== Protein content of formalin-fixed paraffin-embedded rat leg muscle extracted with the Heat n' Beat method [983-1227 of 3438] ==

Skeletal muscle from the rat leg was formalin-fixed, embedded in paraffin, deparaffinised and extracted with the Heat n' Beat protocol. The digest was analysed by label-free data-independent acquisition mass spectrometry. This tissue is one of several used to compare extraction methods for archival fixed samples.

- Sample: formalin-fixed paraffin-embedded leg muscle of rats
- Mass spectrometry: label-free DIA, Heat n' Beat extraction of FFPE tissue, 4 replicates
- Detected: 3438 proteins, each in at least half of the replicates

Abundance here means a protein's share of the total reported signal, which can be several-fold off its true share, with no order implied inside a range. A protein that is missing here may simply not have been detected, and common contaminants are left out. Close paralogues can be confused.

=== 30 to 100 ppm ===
- Aldh1l1, Cytosolic 10-formyltetrahydrofolate dehydrogenase
- Aldh4a1, Delta-1-pyrroline-5-carboxylate dehydrogenase, mitochondrial
- Alyref, Aly/REF export factor
- Ap2b1, AP-2 complex subunit beta
- Arhgdib
- Bcam, Basal cell adhesion molecule
- Capn2, Calpain-2 catalytic subunit
- Capn3, Calpain-3
- Cdk1, Cyclin-dependent kinase 1
- Copa, Coatomer subunit alpha
- Cuta, Protein CutA
- Dbt
- Dnm1l, Dynamin-1-like protein
- Eif3b, Eukaryotic translation initiation factor 3 subunit B
- Eif4a3, Eukaryotic initiation factor 4A-III
- Eif6, Eukaryotic translation initiation factor 6
- ENSRNOG00000062762
- Exoc4, Exocyst complex component 4
- Fis1, Mitochondrial fission 1 protein
- Flot1, Flotillin-1
- Fubp1, Far upstream element-binding protein 1
- Gfm1, Elongation factor G, mitochondrial
- Gnas, Guanine nucleotide-binding protein G(s) subunit alpha isoforms short
- Gnb2, Guanine nucleotide-binding protein G(I)/G(S)/G(T) subunit beta-2
- Gsta2, Glutathione S-transferase alpha-2
- Hars1, Histidine--tRNA ligase, cytoplasmic
- Hmgb2l2, High mobility group protein B2
- Hnrnpa0, Heterogeneous nuclear ribonucleoprotein A0
- Hp, Haptoglobin
- Kpna3, Importin subunit alpha
- Lasp1, LIM and SH3 domain protein 1
- Lman2
- Marcks, Myristoylated alanine-rich C-kinase substrate
- Myo18a, Myosin XVIIIa
- Mypn, Myopalladin
- Ndufb8
- P16391, RT1 class I histocompatibility antigen, AA alpha chain
- Pafah1b1, Platelet-activating factor acetylhydrolase IB subunit alpha
- Pdcd5, Programmed cell death protein 5
- Pdcd6ip, Programmed cell death 6-interacting protein
- Pitpna, Phosphatidylinositol transfer protein alpha isoform
- Ppp1r3a, Protein phosphatase 1, regulatory subunit 3A
- Prdx6, Peroxiredoxin-6
- Prmt1, Protein arginine N-methyltransferase 1
- Psmc4, 26S proteasome regulatory subunit 6B
- Rala, Ras-related protein Ral-A
- Reep5, Receptor expression-enhancing protein 5
- RT1-Aw2, Class I histocompatibility antigen, Non-RT1.A alpha-1 chain
- Rtcb, RNA-splicing ligase RtcB homolog
- Ruvbl2, RuvB-like helicase
- S100a4, Protein S100-A4
- Serbp1, SERPINE1 mRNA-binding protein 1
- Serpinf1
- Sgcd, Sarcoglycan, delta
- Slc25a11, Mitochondrial 2-oxoglutarate/malate carrier protein
- Sntb1
- Tars1, threonine--tRNA ligase
- Tinagl1, Tubulointerstitial nephritis antigen-like 1
- Tomm22, Mitochondrial import receptor subunit TOM22 homolog
- Txnl1, Thioredoxin-like protein 1
- Ube2l3, E2 ubiquitin-conjugating enzyme
- Usp14, Ubiquitin carboxyl-terminal hydrolase
- Vps25, Vacuolar protein-sorting-associated protein 25
- Vps35, Vacuolar protein sorting-associated protein 35
- Vtn, Aa1018

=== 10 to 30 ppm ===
- Aars1, Alanine--tRNA ligase, cytoplasmic
- Abce1
- Acaca
- Acad8, Isobutyryl-CoA dehydrogenase, mitochondrial
- Acly, ATP-citrate synthase
- Acsl6, Long-chain-fatty-acid--CoA ligase
- Acy1a, Aminoacylase-1A
- Add1, Alpha-adducin
- Adk, Adenosine kinase
- Akr7a2, Aflatoxin B1 aldehyde reductase member 2
- Alpk3, Alpha-protein kinase 3
- Ap2a2, AP-2 complex subunit alpha-2
- Apeh, Acylamino-acid-releasing enzyme
- Apoa4, Apolipoprotein A-IV
- Arfgap2, ADP-ribosylation factor GTPase-activating protein 2
- Arpc2, Actin-related protein 2/3 complex subunit 2
- Asl, Argininosuccinate lyase
- Asph, Aspartate-beta-hydroxylase
- Atl2, Atlastin GTPase 2
- Atp5mg, ATP synthase F(0) complex subunit g, mitochondrial
- Atp6v1e1, V-type proton ATPase subunit E 1
- Bag2, BAG family molecular chaperone regulator 2
- Bckdhb, 2-oxoisovalerate dehydrogenase subunit beta, mitochondrial
- Blmh, Bleomycin hydrolase
- Bpgm, Phosphoglycerate mutase
- Btf3l4, Transcription factor BTF3
- Cald1, Caldesmon 1
- Cand1, Cullin-associated NEDD8-dissociated protein 1
- Cavin2, Caveolae-associated protein 2
- Cavin3, Caveolae-associated protein 3
- Cdc37, Hsp90 co-chaperone Cdc37
- Clic1, Chloride intracellular channel protein 1
- Clta, Clathrin light chain A
- Cltb, Clathrin light chain B
- Cnbp, CCHC-type zinc finger nucleic acid binding protein
- Col18a1, Collagen alpha-1(XVIII) chain
- Cops7a, COP9 signalosome subunit 7A
- Coq10a, Coenzyme Q-binding protein COQ10 homolog B, mitochondrial
- Coro1b, Coronin
- Crip2, Cysteine-rich protein 2
- Cse1l, Exportin-2
- Cttn, Src substrate cortactin
- Dbnl, Drebrin-like protein
- Decr1, 2,4-dienoyl-CoA reductase [(3E)-enoyl-CoA-producing], mitochondrial
- Dnm2, Dynamin-2
- Dynll2, Dynein light chain 2, cytoplasmic
- Eea1, Early endosome antigen 1
- Ehd1, EH domain-containing protein 1
- Ehd4, EH-domain containing 4
- Eif3c, Eukaryotic translation initiation factor 3 subunit C
- Eif3i, Eukaryotic translation initiation factor 3 subunit I
- Eif4g1, Eukaryotic translation initiation factor 4 gamma 1
- Eml1, Echinoderm microtubule-associated protein-like 1
- Endog
- Epm2aip1, EPM2A interacting protein 1
- Erp29, Endoplasmic reticulum resident protein 29
- Erp44
- Ethe1
- Fam98b-ps1, Family with sequence similarity 98, member B, pseudogene 1
- Farsa, Phenylalanine--tRNA ligase alpha subunit
- Farsb, Phenylalanine--tRNA ligase beta subunit
- Fbl, rRNA 2'-O-methyltransferase fibrillarin
- Fetub, Fetuin-B
- Fscn1, Fascin
- Ganab, Glucosidase II alpha subunit
- Gdi1, Rab GDP dissociation inhibitor alpha
- Get3, ATPase Get3
- Gk2
- Gm2a, Ganglioside GM2 activator
- Gmps, GMP synthase [glutamine-hydrolyzing]
- Grb2, Growth factor receptor-bound protein 2
- Gss, Glutathione synthetase
- Gstm4, Glutathione S-transferase Mu 4
- H2ax
- H4f3, H1.3 linker histone, cluster member
- Hdgf, Hepatoma-derived growth factor
- Hmgcl, Hydroxymethylglutaryl-CoA lyase, mitochondrial
- Hnrnph3, Heterogeneous nuclear ribonucleoprotein H3
- Hoga1, 4-hydroxy-2-oxoglutarate aldolase, mitochondrial
- Hrg, Histidine-rich glycoprotein
- Hsd17b4, Peroxisomal multifunctional enzyme type 2
- Hsd17b8, (3R)-3-hydroxyacyl-CoA dehydrogenase
- Iars1, Isoleucine--tRNA ligase, cytoplasmic
- Itga7, Integrin subunit alpha 7
- Itpa, Inosine triphosphate pyrophosphatase
- Jsrp1, Junctional sarcoplasmic reticulum protein 1
- Khdrbs1, KH domain-containing, RNA-binding, signal transduction-associated protein 1
- Khsrp, Far upstream element-binding protein 2
- Kpna4, Karyopherin subunit alpha 4
- Kxd1, KxDL motif-containing protein 1
- Lancl1, Glutathione S-transferase LANCL1
- Limch1, LIM and calponin homology domains 1
- Lmod3, Leiomodin-3
- Lrp1, Prolow-density lipoprotein receptor-related protein 1
- Ltbp4, Latent-transforming growth factor beta-binding protein 4
- Lzic, Protein LZIC
- Macroh2a2, Core histone macro-H2A
- Map2k2, Dual specificity mitogen-activated protein kinase kinase 2
- Map7d1, MAP7 domain-containing protein 1
- Mccc1, Methylcrotonoyl-CoA carboxylase subunit alpha, mitochondrial
- Mccc2, Methylcrotonoyl-CoA carboxylase beta chain, mitochondrial
- Mdp1, Magnesium-dependent phosphatase 1
- Metap2, Methionine aminopeptidase 2
- Mlip, Muscular LMNA-interacting protein
- Mmut, Methylmalonyl-CoA mutase, mitochondrial
- Mrpl12, Large ribosomal subunit protein bL12m
- Mt-co1, Cytochrome c oxidase subunit 1
- Myoz3
- Nampt, Nicotinamide phosphoribosyltransferase
- Naprt, Nicotinate phosphoribosyltransferase
- Nars1
- Ncln, BOS complex subunit NCLN
- Ndufa8, NADH dehydrogenase [ubiquinone] 1 alpha subcomplex subunit 8
- Ndufb1, NADH dehydrogenase [ubiquinone] 1 beta subcomplex subunit 1
- Ndufb3, NADH dehydrogenase [ubiquinone] 1 beta subcomplex subunit 3
- Ndufs8, NADH dehydrogenase [ubiquinone] iron-sulfur protein 8, mitochondrial
- Nomo1, Nodal modulator 1
- Npepl1, Aminopeptidase-like 1
- Oat, Ornithine aminotransferase, mitochondrial
- Oplah, 5-oxoprolinase (ATP-hydrolysing)
- Ostf1, Osteoclast-stimulating factor 1
- Otud6a, ubiquitinyl hydrolase 1
- Pdap1, 28 kDa heat- and acid-stable phosphoprotein
- Pdia4, Protein disulfide-isomerase A4
- Pfdn1
- Pfdn5, Prefoldin subunit 5
- Pgd, 6-phosphogluconate dehydrogenase, decarboxylating
- Pgm5, Phosphoglucomutase 5
- Plin1, Perilipin-1
- Plvap, Plasmalemma vesicle-associated protein
- Ppia-ps13, Peptidyl-prolyl cis-trans isomerase
- Ppil3, Peptidyl-prolyl cis-trans isomerase-like 3
- Ppp1ca, Serine/threonine-protein phosphatase PP1-alpha catalytic subunit
- Ppp2r2a, Serine/threonine-protein phosphatase 2A 55 kDa regulatory subunit B alpha isoform
- Ppp2r5e, Serine/threonine-protein phosphatase 2A 56 kDa regulatory subunit
- Prep, Prolyl endopeptidase
- Prps2, Ribose-phosphate pyrophosphokinase 2
- Psmb10, Proteasome subunit beta type-10
- Psmb3, Proteasome subunit beta type-3
- Psmb9, Proteasome subunit beta
- Psmd3
- Psmd4
- Purb
- Rab18, Ras-related protein Rab-18
- Rap1a, small monomeric GTPase
- Rcc1, Regulator of chromosome condensation
- Rdx, Radixin
- Rpl36a, Large ribosomal subunit protein eL42
- Rpl37a, Large ribosomal subunit protein eL43
- Rps27, Small ribosomal subunit protein eS27
- S100a11, Protein S100-A11
- Septin2, Septin-2
- Serpinb6a
- Setd7, Histone-lysine N-methyltransferase SETD7
- Sgcg, Gamma-sarcoglycan
- Sgta, Small glutamine-rich tetratricopeptide repeat-containing protein alpha
- Shmt1, Serine hydroxymethyltransferase
- Siglec1, Sialoadhesin
- Skp1
- Slc25a5, ADP/ATP translocase 2
- Smpdl3b, Acid sphingomyelinase-like phosphodiesterase
- Smpx, Small muscular protein
- Snrnp70, U1 small nuclear ribonucleoprotein 70 kDa
- Snrpb, Small nuclear ribonucleoprotein-associated protein B
- Snx1, Sorting nexin-1
- Stac3, SH3 and cysteine-rich domain-containing protein 3
- Strap, Serine-threonine kinase receptor-associated protein
- Suclg2, Succinate--CoA ligase [GDP-forming] subunit beta, mitochondrial
- Sypl1
- Tardbp, TAR DNA-binding protein 43
- Thy1, Thy-1 membrane glycoprotein
- Tinag, Tubulointerstitial nephritis antigen-like
- Tln2, Talin 2
- Tmem43, Transmembrane protein 43
- Tnnc1, Troponin C, slow skeletal and cardiac muscles
- Ube2k
- Ubqln1, Ubiquilin 1
- Ubxn1, UBX domain-containing protein 1
- Vcan, Versican core protein
- Wars1, Tryptophan--tRNA ligase, cytoplasmic